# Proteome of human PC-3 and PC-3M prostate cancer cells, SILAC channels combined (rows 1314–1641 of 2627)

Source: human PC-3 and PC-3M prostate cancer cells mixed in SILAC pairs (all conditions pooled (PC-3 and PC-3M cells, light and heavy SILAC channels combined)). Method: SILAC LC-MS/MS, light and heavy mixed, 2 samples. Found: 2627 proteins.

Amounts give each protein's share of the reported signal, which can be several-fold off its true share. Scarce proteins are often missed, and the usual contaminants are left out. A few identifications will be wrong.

1314. Nuclear autoantigenic sperm protein (NASP) — 32 ppm
1315. Retinol dehydrogenase 11 (RDH11) — 32 ppm
1316. Tyrosine-protein kinase BAZ1B (BAZ1B) — 32 ppm
1317. Serine/threonine-protein kinase 26 (STK26) — 32 ppm
1318. RNA-binding protein 28 (RBM28) — 31 ppm
1319. Ras-related protein Rab-13 (RAB13) — 31 ppm
1320. Vacuolar protein sorting-associated protein 4B (VPS4B) — 31 ppm
1321. Double-strand break repair protein MRE11 (MRE11) — 31 ppm
1322. Nuclear pore complex protein Nup98-Nup96 (NUP98) — 31 ppm
1323. Nucleolar transcription factor 1 (UBTF) — 31 ppm
1324. RNA-binding protein Musashi homolog 2 (MSI2) — 31 ppm
1325. Methionine adenosyltransferase 2 subunit beta (MAT2B) — 31 ppm
1326. Nuclear pore complex protein Nup133 (NUP133) — 31 ppm
1327. 17S U2 SnRNP complex component HTATSF1 (HTATSF1) — 31 ppm
1328. Cyclin-dependent kinase 11B (CDK11B/CDK11A) — 31 ppm
1329. Aladin (AAAS) — 31 ppm
1330. PHD finger protein 6 (PHF6) — 31 ppm
1331. Dynactin subunit 2 (DCTN2) — 31 ppm
1332. Holocytochrome c-type synthase (HCCS) — 31 ppm
1333. Jupiter microtubule associated homolog 1 (JPT1) — 31 ppm
1334. Proteasome subunit alpha type-2 (PSMA2) — 31 ppm
1335. 5'-3' exoribonuclease 2 (XRN2) — 30 ppm
1336. Hsp70-binding protein 1 (HSPBP1) — 30 ppm
1337. Na(+)/H(+) exchange regulatory cofactor NHE-RF1 (NHERF1) — 30 ppm
1338. TP53-binding protein 1 (TP53BP1) — 30 ppm
1339. Septin-10 (SEPTIN10) — 30 ppm
1340. Protein ELYS (AHCTF1) — 30 ppm
1341. PDZ domain-containing protein GIPC1 (GIPC1) — 30 ppm
1342. Zinc finger CCCH domain-containing protein 15 (ZC3H15) — 30 ppm
1343. U2 small nuclear ribonucleoprotein A' (SNRPA1) — 30 ppm
1344. Condensin complex subunit 3 (NCAPG) — 30 ppm
1345. SWI/SNF complex subunit SMARCC1 (SMARCC1) — 30 ppm
1346. Protein FAM98A (FAM98A) — 30 ppm
1347. NADH dehydrogenase [ubiquinone] 1 alpha subcomplex subunit 8 (NDUFA8) — 30 ppm
1348. Fatty acid-binding protein, adipocyte (FABP4/PMP2) — 30 ppm
1349. Sorting and assembly machinery component 50 homolog (SAMM50) — 30 ppm
1350. La-related protein 1 (LARP1) — 30 ppm
1351. Gem-associated protein 5 (GEMIN5) — 30 ppm
1352. Sister chromatid cohesion protein PDS5 homolog B (PDS5B) — 30 ppm
1353. E3 ubiquitin-protein ligase UHRF1 (UHRF1) — 30 ppm
1354. 26S proteasome non-ATPase regulatory subunit 14 (PSMD14) — 30 ppm
1355. Metastasis-associated protein MTA2 (MTA2) — 30 ppm
1356. Protein-S-isoprenylcysteine O-methyltransferase (ICMT) — 30 ppm
1357. Sorting nexin-1 (SNX1) — 30 ppm
1358. Putative heat shock protein HSP 90-beta 4 (HSP90AB4P) — 30 ppm
1359. Multifunctional procollagen lysine hydroxylase and glycosyltransferase LH3 (PLOD3) — 30 ppm
1360. Large ribosomal subunit protein uL4m (MRPL4) — 30 ppm
1361. Lipopolysaccharide-responsive and beige-like anchor protein (LRBA) — 30 ppm
1362. DNA-directed RNA polymerases I, II, and III subunit RPABC3 (POLR2H) — 30 ppm
1363. Peptidyl-tRNA hydrolase 2, mitochondrial (PTRH2) — 29 ppm
1364. Microtubule-associated protein 1 light chain 3 beta (MAP1LC3B/MAP1LC3B2/MAP1LC3A) — 29 ppm
1365. Eukaryotic translation initiation factor 3 subunit M (EIF3M) — 29 ppm
1366. F-actin-capping protein subunit alpha-2 (CAPZA2) — 29 ppm
1367. Sequestosome-1 (SQSTM1) — 29 ppm
1368. E3 ubiquitin-protein ligase MARCHF5 (MARCHF5) — 29 ppm
1369. Pyridoxine-5'-phosphate oxidase (PNPO) — 29 ppm
1370. E3 ubiquitin-protein ligase UBR5 (UBR5) — 29 ppm
1371. Activity-dependent neuroprotector homeobox protein (ADNP) — 29 ppm
1372. Calumenin (CALU) — 29 ppm
1373. Nucleolar protein 6 (NOL6) — 29 ppm
1374. Far upstream element-binding protein 1 (FUBP1) — 28 ppm
1375. Heterogeneous nuclear ribonucleoprotein H2 (HNRNPH2) — 28 ppm
1376. Conserved oligomeric Golgi complex subunit 3 (COG3) — 28 ppm
1377. Large ribosomal subunit protein mL37 (MRPL37) — 28 ppm
1378. AP-2 complex subunit alpha-2 (AP2A2) — 28 ppm
1379. Enhancer of mRNA-decapping protein 4 (EDC4) — 28 ppm
1380. RNA-binding protein RO60 (RO60) — 28 ppm
1381. DnaJ homolog subfamily A member 2 (DNAJA2) — 28 ppm
1382. DNA primase small subunit (PRIM1) — 28 ppm
1383. Ribonuclease H2 subunit A (RNASEH2A) — 28 ppm
1384. Glutamate--cysteine ligase catalytic subunit (GCLC) — 28 ppm
1385. U4/U6 small nuclear ribonucleoprotein Prp31 (PRPF31) — 28 ppm
1386. Bifunctional methylenetetrahydrofolate dehydrogenase/cyclohydrolase, mitochondrial (MTHFD2) — 28 ppm
1387. Cytochrome c oxidase subunit 5B, mitochondrial (COX5B) — 28 ppm
1388. AP-1 complex subunit gamma-1 (AP1G1) — 28 ppm
1389. Exportin-7 (XPO7) — 28 ppm
1390. Cysteine and glycine-rich protein 1 (CSRP1) — 27 ppm
1391. Cytochrome c oxidase subunit 5A, mitochondrial (COX5A) — 27 ppm
1392. Copine-1 (CPNE1) — 27 ppm
1393. Mesencephalic astrocyte-derived neurotrophic factor (MANF) — 27 ppm
1394. COP9 signalosome complex subunit 1 (GPS1) — 27 ppm
1395. Complement decay-accelerating factor (CD55) — 27 ppm
1396. Sideroflexin-1 (SFXN1) — 27 ppm
1397. ATP-binding cassette sub-family D member 3 (ABCD3) — 27 ppm
1398. Methylcrotonoyl-CoA carboxylase beta chain, mitochondrial (MCCC2) — 27 ppm
1399. SUMO-conjugating enzyme UBC9 (UBE2I) — 27 ppm
1400. Pogo transposable element with ZNF domain (POGZ) — 27 ppm
1401. Transcriptional activator protein Pur-alpha (PURA) — 27 ppm
1402. THO complex subunit 3 (THOC3) — 27 ppm
1403. Ribosomal RNA processing protein 1 homolog B (RRP1B) — 27 ppm
1404. Pre-mRNA-splicing factor ATP-dependent RNA helicase DHX16 (DHX16) — 27 ppm
1405. Methanethiol oxidase (SELENBP1) — 27 ppm
1406. Reticulon-3 (RTN3) — 27 ppm
1407. MYG1 exonuclease (MYG1) — 27 ppm
1408. Thioredoxin-related transmembrane protein 2 (TMX2) — 27 ppm
1409. Serine/arginine repetitive matrix protein 1 (SRRM1) — 27 ppm
1410. 3-ketoacyl-CoA thiolase, peroxisomal (ACAA1) — 27 ppm
1411. Nucleolar and coiled-body phosphoprotein 1 (NOLC1) — 27 ppm, seen in 1 of 2
1412. Translational activator of cytochrome c oxidase 1 (TACO1) — 26 ppm
1413. Importin subunit alpha-4 (KPNA3) — 26 ppm
1414. Ankyrin repeat domain-containing protein 17 (ANKRD17) — 26 ppm
1415. Tubulin beta-2A chain (TUBB2A/TUBB2B) — 26 ppm
1416. PHD finger-like domain-containing protein 5A (PHF5A) — 26 ppm
1417. Vesicle-trafficking protein SEC22b (SEC22B) — 26 ppm
1418. Cullin-1 (CUL1) — 26 ppm
1419. Exosome complex component RRP42 (EXOSC7) — 26 ppm
1420. Muscleblind-like protein 1 (MBNL1/MBNL2) — 26 ppm
1421. Dipeptidyl peptidase 3 (DPP3) — 26 ppm
1422. 2-iminobutanoate/2-iminopropanoate deaminase (RIDA) — 26 ppm
1423. Uroporphyrinogen decarboxylase (UROD) — 26 ppm
1424. Tight junction protein 1 (TJP1) — 26 ppm
1425. BTB/POZ domain-containing protein KCTD12 (KCTD12) — 26 ppm
1426. Very long chain fatty acid elongase 1 (ELOVL1) — 26 ppm
1427. Mitotic deacetylase-associated SANT domain protein (MIDEAS) — 26 ppm
1428. Deoxynucleoside triphosphate triphosphohydrolase SAMHD1 (SAMHD1) — 26 ppm
1429. EF-hand domain-containing protein D2 (EFHD2/EFHD1) — 26 ppm
1430. Cytoplasmic dynein 1 light intermediate chain 1 (DYNC1LI1) — 26 ppm
1431. NAD kinase 2, mitochondrial (NADK2) — 26 ppm
1432. DNA polymerase delta catalytic subunit (POLD1) — 25 ppm
1433. Exosome complex component RRP45 (EXOSC9) — 25 ppm
1434. Cell division cycle and apoptosis regulator protein 1 (CCAR1) — 25 ppm
1435. CLIP-associating protein 2 (CLASP2) — 25 ppm
1436. Nuclear protein localization protein 4 homolog (NPLOC4) — 25 ppm
1437. PITH domain-containing protein 1 (PITHD1) — 25 ppm
1438. E3 ubiquitin-protein ligase RNF213 (RNF213) — 25 ppm
1439. Large ribosomal subunit protein eL38 (RPL38) — 25 ppm
1440. Pseudouridylate synthase 7 homolog (PUS7) — 25 ppm
1441. WD repeat-containing protein 44 (WDR44) — 25 ppm
1442. U3 small nucleolar RNA-associated protein 14 homolog A (UTP14A) — 25 ppm
1443. Bifunctional 3'-phosphoadenosine 5'-phosphosulfate synthase 1 (PAPSS1) — 25 ppm
1444. Putative divalent cation/proton antiporter TMEM165 (TMEM165) — 25 ppm
1445. General transcription factor 3C polypeptide 4 (GTF3C4) — 25 ppm
1446. Alpha-aminoadipic semialdehyde dehydrogenase (ALDH7A1) — 25 ppm
1447. Neutral amino acid transporter B(0) (SLC1A5) — 25 ppm
1448. Protein phosphatase 3 catalytic subunit alpha (PPP3CA) — 25 ppm
1449. Periodic tryptophan protein 1 homolog (PWP1) — 25 ppm
1450. Integrin alpha-2 (ITGA2) — 25 ppm
1451. Probable ATP-dependent RNA helicase DDX47 (DDX47) — 24 ppm
1452. Mitochondrial glutamate carrier 1 (SLC25A22) — 24 ppm
1453. Vacuolar protein sorting-associated protein VTA1 homolog (VTA1) — 24 ppm
1454. Rap1 GTPase-GDP dissociation stimulator 1 (RAP1GDS1) — 24 ppm
1455. Mannosyl-oligosaccharide glucosidase (MOGS) — 24 ppm
1456. RRP12-like protein (RRP12) — 24 ppm
1457. Nuclear pore membrane glycoprotein 210 (NUP210) — 24 ppm
1458. 3'(2'),5'-bisphosphate nucleotidase 1 (BPNT1) — 24 ppm
1459. Cleavage stimulation factor subunit 3 (CSTF3) — 24 ppm
1460. Activating signal cointegrator 1 complex subunit 3 (ASCC3) — 24 ppm
1461. Thioredoxin domain-containing protein 12 (TXNDC12) — 24 ppm
1462. Adenylate kinase isoenzyme 1 (AK1) — 24 ppm
1463. Centromere/kinetochore protein zw10 homolog (ZW10) — 24 ppm
1464. ATP-dependent RNA helicase DDX51 (DDX51) — 24 ppm
1465. Ataxin-10 (ATXN10) — 24 ppm
1466. Ubiquitin carboxyl-terminal hydrolase 4 (USP4) — 24 ppm
1467. Serine/threonine-protein phosphatase 4 catalytic subunit (PPP4C) — 24 ppm
1468. DDB1- and CUL4-associated factor 13 (DCAF13) — 24 ppm
1469. Tetratricopeptide repeat protein 1 (TTC1) — 24 ppm
1470. Aldo-keto reductase family 1 member C3 (AKR1C3/AKR1C1) — 24 ppm
1471. Phosphopentomutase (PGM2) — 24 ppm
1472. Bifunctional 3'-phosphoadenosine 5'-phosphosulfate synthase 2 (PAPSS2) — 24 ppm
1473. Glutaredoxin-1 (GLRX) — 24 ppm
1474. Multifunctional methyltransferase subunit TRM112-like protein (TRMT112) — 24 ppm
1475. NADH dehydrogenase [ubiquinone] 1 alpha subcomplex subunit 13 (NDUFA13) — 23 ppm
1476. Rho-associated protein kinase 2 (ROCK2) — 23 ppm
1477. F-actin-uncapping protein LRRC16A (CARMIL1) — 23 ppm
1478. tRNA N6-adenosine threonylcarbamoyltransferase (OSGEP) — 23 ppm
1479. SUMO-activating enzyme subunit 1 (SAE1) — 23 ppm
1480. Syntaxin-binding protein 2 (STXBP2) — 23 ppm
1481. Acyl-CoA 6-desaturase (FADS2) — 23 ppm
1482. Protein MIX23 (MIX23) — 23 ppm
1483. Superkiller complex protein 2 (SKIC2) — 23 ppm
1484. Disco-interacting protein 2 homolog B (DIP2B) — 23 ppm
1485. ATP-dependent DNA/RNA helicase DHX36 (DHX36) — 23 ppm
1486. Scaffold attachment factor B2 (SAFB2) — 23 ppm
1487. GDP-fucose protein O-fucosyltransferase 1 (POFUT1) — 23 ppm
1488. Sorting nexin-3 (SNX3) — 23 ppm
1489. CUGBP Elav-like family member 1 (CELF1) — 23 ppm
1490. Patatin-like phospholipase domain-containing protein 6 (PNPLA6) — 23 ppm
1491. NADP-dependent malic enzyme (ME1) — 22 ppm
1492. Crooked neck-like protein 1 (CRNKL1) — 22 ppm
1493. Very-long-chain 3-oxoacyl-CoA reductase (HSD17B12) — 22 ppm
1494. STE20-like serine/threonine-protein kinase (SLK) — 22 ppm
1495. Polymerase delta-interacting protein 2 (POLDIP2) — 22 ppm
1496. Threonine--tRNA ligase, mitochondrial (TARS2) — 22 ppm
1497. Erlin-2 (ERLIN2) — 22 ppm
1498. Leucine--tRNA ligase, mitochondrial (LARS2) — 22 ppm
1499. Probable ATP-dependent RNA helicase DDX56 (DDX56) — 22 ppm
1500. U2 snRNP-associated SURP motif-containing protein (U2SURP) — 22 ppm
1501. Enolase-phosphatase E1 (ENOPH1) — 22 ppm
1502. Calpain small subunit 1 (CAPNS1) — 22 ppm
1503. Y-box-binding protein 3 (YBX3) — 22 ppm
1504. Lymphokine-activated killer T-cell-originated protein kinase (PBK) — 22 ppm
1505. Deubiquitinase OTUD6B (OTUD6B) — 22 ppm
1506. Deoxynucleotidyltransferase terminal-interacting protein 2 (DNTTIP2) — 22 ppm
1507. NADH dehydrogenase [ubiquinone] 1 alpha subcomplex subunit 10, mitochondrial (NDUFA10) — 22 ppm
1508. DDB1- and CUL4-associated factor 7 (DCAF7) — 22 ppm
1509. Signal peptidase complex subunit 2 (SPCS2) — 22 ppm
1510. Telomere-associated protein RIF1 (RIF1) — 22 ppm
1511. Origin recognition complex subunit 3 (ORC3) — 22 ppm
1512. Serine/threonine-protein phosphatase 6 regulatory subunit 3 (PPP6R3) — 22 ppm
1513. N-acylneuraminate cytidylyltransferase (CMAS) — 22 ppm
1514. Large ribosomal subunit protein uL24m (MRPL24) — 21 ppm
1515. COP9 signalosome complex subunit 8 (COPS8) — 21 ppm
1516. NADH dehydrogenase [ubiquinone] 1 alpha subcomplex subunit 9, mitochondrial (NDUFA9) — 21 ppm
1517. Condensin complex subunit 2 (NCAPH) — 21 ppm
1518. Kinesin-like protein KIF2C (KIF2C) — 21 ppm
1519. Nucleolar protein 14 (NOP14) — 21 ppm
1520. E3 ubiquitin-protein ligase CHIP (STUB1) — 21 ppm
1521. Charged multivesicular body protein 2b (CHMP2B) — 21 ppm
1522. A-kinase anchor protein 8-like (AKAP8L) — 21 ppm
1523. Nuclear transport factor 2 (NUTF2) — 21 ppm
1524. CDGSH iron-sulfur domain-containing protein 2 (CISD2) — 21 ppm
1525. Dolichyl-diphosphooligosaccharide--protein glycosyltransferase subunit STT3B (STT3B) — 21 ppm
1526. Flotillin-1 (FLOT1) — 21 ppm
1527. Protein PAT1 homolog 1 (PATL1) — 21 ppm
1528. Nuclear pore complex protein Nup153 (NUP153) — 21 ppm
1529. ATP-dependent RNA helicase DDX24 (DDX24) — 20 ppm
1530. Dynein light chain roadblock-type 1 (DYNLRB1/DYNLRB2) — 20 ppm
1531. Cathepsin B (CTSB) — 20 ppm
1532. Synaptogyrin-2 (SYNGR2) — 20 ppm
1533. OCIA domain-containing protein 2 (OCIAD2) — 20 ppm
1534. Mitochondrial import receptor subunit TOM22 homolog (TOMM22) — 20 ppm
1535. Translation initiation factor eIF2B subunit gamma (EIF2B3) — 20 ppm
1536. Large proline-rich protein BAG6 (BAG6) — 20 ppm
1537. Eukaryotic translation initiation factor 3 subunit K (EIF3K) — 20 ppm
1538. SH3 domain-containing kinase-binding protein 1 (SH3KBP1) — 20 ppm
1539. 1-phosphatidylinositol 4,5-bisphosphate phosphodiesterase gamma-1 (PLCG1) — 20 ppm
1540. Annexin A10 (ANXA10) — 20 ppm
1541. Lanosterol 14-alpha demethylase (CYP51A1) — 20 ppm
1542. RanBP2-like and GRIP domain-containing protein 3 (RGPD3/RGPD4) — 20 ppm
1543. Charged multivesicular body protein 5 (CHMP5) — 20 ppm, seen in 1 of 2
1544. Putative protein-lysine deacylase ABHD14B (ABHD14B) — 20 ppm, seen in 1 of 2
1545. Tyrosine--tRNA ligase, mitochondrial (YARS2) — 20 ppm
1546. Cohesin subunit SA-2 (STAG2) — 20 ppm
1547. Dolichol-phosphate mannosyltransferase subunit 1 (DPM1) — 20 ppm
1548. Katanin p80 WD40 repeat-containing subunit B1 (KATNB1) — 20 ppm
1549. NADPH--cytochrome P450 reductase (POR) — 20 ppm
1550. Phosphopantothenate--cysteine ligase (PPCS) — 20 ppm
1551. Small subunit processome component 20 homolog (UTP20) — 20 ppm
1552. Small ribosomal subunit protein uS2m (MRPS2) — 20 ppm
1553. Transportin-2 (TNPO2) — 20 ppm
1554. Programmed cell death protein 6 (PDCD6) — 20 ppm
1555. Exosome complex component RRP41 (EXOSC4) — 20 ppm
1556. Microtubule-associated protein 1S (MAP1S) — 20 ppm
1557. Rho-related GTP-binding protein RhoG (RHOG) — 20 ppm
1558. Disks large homolog 1 (DLG1) — 20 ppm
1559. Phosphoribosyl pyrophosphate synthase-associated protein 1 (PRPSAP1) — 20 ppm
1560. Core-binding factor subunit beta (CBFB) — 19 ppm
1561. Small ubiquitin-related modifier 1 (SUMO1) — 19 ppm, seen in 1 of 2
1562. Golgi to ER traffic protein 4 homolog (GET4) — 19 ppm
1563. AP-1 complex subunit beta-1 (AP1B1) — 19 ppm
1564. Ribonucleoprotein PTB-binding 1 (RAVER1) — 19 ppm
1565. Crk-like protein (CRKL) — 19 ppm
1566. Exosome complex component RRP40 (EXOSC3) — 19 ppm
1567. Coiled-coil domain-containing protein 124 (CCDC124) — 19 ppm
1568. ATP-binding cassette sub-family F member 3 (ABCF3) — 19 ppm
1569. Aldehyde dehydrogenase X, mitochondrial (ALDH1B1) — 19 ppm
1570. Ubiquitin carboxyl-terminal hydrolase 10 (USP10) — 19 ppm
1571. Rab3 GTPase-activating protein non-catalytic subunit (RAB3GAP2) — 19 ppm
1572. Superkiller complex protein 8 (SKIC8) — 19 ppm
1573. Serine/threonine-protein kinase A-Raf (ARAF) — 19 ppm
1574. WD repeat-containing protein 11 (WDR11) — 19 ppm
1575. Thimet oligopeptidase (THOP1) — 19 ppm
1576. Endoplasmic reticulum-Golgi intermediate compartment protein 3 (ERGIC3) — 19 ppm
1577. Nuclear pore complex protein Nup50 (NUP50) — 19 ppm
1578. Tubulin beta-6 chain (TUBB6) — 19 ppm
1579. Putative nucleoside diphosphate kinase (NME2P1) — 19 ppm
1580. Carnitine O-palmitoyltransferase 2, mitochondrial (CPT2) — 19 ppm
1581. DNA ligase 3 (LIG3) — 19 ppm
1582. Probable cytosolic iron-sulfur protein assembly protein CIAO1 (CIAO1) — 19 ppm
1583. Long-chain-fatty-acid--CoA ligase 1 (ACSL1) — 19 ppm
1584. Treacle protein (TCOF1) — 19 ppm
1585. Ankyrin-3 (ANK3) — 19 ppm
1586. Protein phosphatase methylesterase 1 (PPME1) — 19 ppm
1587. DIS3-like exonuclease 2 (DIS3L2) — 19 ppm
1588. Protein phosphatase 1 regulatory subunit 7 (PPP1R7) — 18 ppm
1589. Bystin (BYSL) — 18 ppm
1590. 182 kDa tankyrase-1-binding protein (TNKS1BP1) — 18 ppm
1591. Proline-, glutamic acid- and leucine-rich protein 1 (PELP1) — 18 ppm
1592. Exosome complex component 10 (EXOSC10) — 18 ppm
1593. Ubiquitin-like modifier-activating enzyme ATG7 (ATG7) — 18 ppm
1594. Nuclear pore complex protein Nup107 (NUP107) — 18 ppm
1595. Protein disulfide-isomerase TMX3 (TMX3) — 18 ppm
1596. Melanoma-associated antigen D2 (MAGED2) — 18 ppm
1597. Casein kinase II subunit beta (CSNK2B) — 18 ppm
1598. GRB10-interacting GYF protein 2 (GIGYF2) — 18 ppm
1599. WD repeat-containing protein 43 (WDR43) — 18 ppm
1600. Gephyrin (GPHN) — 18 ppm
1601. Developmentally-regulated GTP-binding protein 2 (DRG2) — 18 ppm
1602. High mobility group protein B3 (HMGB3) — 18 ppm
1603. Aspartate--tRNA ligase, mitochondrial (DARS2) — 18 ppm
1604. Protein kinase C alpha type (PRKCA) — 18 ppm
1605. Zinc finger Ran-binding domain-containing protein 2 (ZRANB2) — 18 ppm
1606. Small ribosomal subunit protein uS15m (MRPS15) — 18 ppm
1607. Protein transport protein Sec24D (SEC24D) — 18 ppm
1608. Double-strand-break repair protein rad21 homolog (RAD21) — 18 ppm
1609. Pre-mRNA 3'-end-processing factor FIP1 (FIP1L1) — 18 ppm
1610. Syntaxin-binding protein 3 (STXBP3) — 18 ppm
1611. Aspartyl aminopeptidase (DNPEP) — 18 ppm
1612. PDZ and LIM domain protein 7 (PDLIM7) — 18 ppm
1613. Nuclear pore complex protein Nup160 (NUP160) — 18 ppm
1614. Small ribosomal subunit protein mS27 (MRPS27) — 18 ppm
1615. 26S proteasome non-ATPase regulatory subunit 8 (PSMD8) — 18 ppm
1616. Protein phosphatase 1A (PPM1A/PPM1B) — 18 ppm
1617. Protein scribble homolog (SCRIB) — 18 ppm
1618. Mannose-1-phosphate guanylyltransferase catalytic subunit beta (GMPPB) — 18 ppm
1619. Polypyrimidine tract-binding protein 3 (PTBP3) — 17 ppm
1620. Ras-related protein Rab-3A (RAB3A) — 17 ppm
1621. Dynein light chain 1, cytoplasmic (DYNLL1) — 17 ppm
1622. ADP-ribosylation factor-like protein 2 (ARL2) — 17 ppm
1623. SWI/SNF-related matrix-associated actin-dependent regulator of chromatin subfamily B member 1 (SMARCB1) — 17 ppm
1624. SWI/SNF complex subunit SMARCC2 (SMARCC2) — 17 ppm
1625. Spermine synthase (SMS) — 17 ppm
1626. Aflatoxin B1 aldehyde reductase member 2 (AKR7A2) — 17 ppm
1627. WD repeat-containing protein 75 (WDR75) — 17 ppm
1628. Dehydrogenase/reductase SDR family member 7 (DHRS7) — 17 ppm
1629. COP9 signalosome complex subunit 6 (COPS6) — 17 ppm
1630. Unconventional myosin-VI (MYO6) — 17 ppm
1631. Signal peptidase complex subunit 3 (SPCS3) — 17 ppm
1632. Elongin-C (ELOC) — 17 ppm
1633. Epiplakin (EPPK1) — 17 ppm, seen in 1 of 2
1634. Pyruvate carboxylase, mitochondrial (PC) — 17 ppm
1635. 3-hydroxyisobutyrate dehydrogenase, mitochondrial (HIBADH) — 17 ppm
1636. Guanine nucleotide-binding protein subunit alpha-11 (GNA11/GNAQ/GNA14) — 17 ppm
1637. Junction plakoglobin (JUP) — 17 ppm
1638. Hepatocyte growth factor-regulated tyrosine kinase substrate (HGS) — 17 ppm
1639. Jupiter microtubule associated homolog 2 (JPT2) — 17 ppm
1640. FAST kinase domain-containing protein 2, mitochondrial (FASTKD2) — 17 ppm
1641. Tight junction protein 2 (TJP2) — 17 ppm